**lig1.L – DNA ligase in Xenopus laevis**

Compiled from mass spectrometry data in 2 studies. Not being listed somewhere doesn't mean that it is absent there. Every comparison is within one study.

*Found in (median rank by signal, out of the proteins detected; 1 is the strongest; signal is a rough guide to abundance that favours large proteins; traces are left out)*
oocytes; rank 940 of 5100 (1 study)

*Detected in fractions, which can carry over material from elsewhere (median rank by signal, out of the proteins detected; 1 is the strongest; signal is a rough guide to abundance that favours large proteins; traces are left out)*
egg extract, chromatin; rank 310 of 1200 (1 study)

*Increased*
chromatin-bound proteins from sperm chromatin incubated in Xenopus laevis egg extract | UV-C (2000 J/m2) treated vs untreated sperm chromatin, both in mock-depleted extract | 6.7x (n=4)

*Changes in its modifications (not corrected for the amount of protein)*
S336 phosphorylation (A0A974CGF8): progesterone-matured Xenopus laevis oocytes injected with HA-TRIM21 mRNA | Gwl depletion vs control antibody, 4 h after germinal vesicle breakdown | 7.3x higher (n=5)
S50 phosphorylation (A0A974CGF8): progesterone-matured Xenopus laevis oocytes injected with HA-TRIM21 mRNA | Gwl depletion vs control antibody, at germinal vesicle breakdown | 19x lower (n=5)